== RRAGA (Ras-related GTP-binding protein A), Bos taurus ==

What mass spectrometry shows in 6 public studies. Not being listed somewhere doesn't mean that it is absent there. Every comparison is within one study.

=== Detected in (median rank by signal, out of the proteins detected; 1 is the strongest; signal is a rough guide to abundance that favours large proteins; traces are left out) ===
soft palate epithelial cells (Bos taurus with Foot-and-mouth disease virus): no. 620 of 2400 (1 study)
granulosa cells: no. 1700 of 4100 (1 study)
arcuate nucleus: no. 2300 of 4300 (1 study)
kidney: no. 2600 of 5200 (1 study)
anterior pituitary: no. 2300 of 3800 (1 study)
myoblasts: no. 3300 of 4800 (1 study)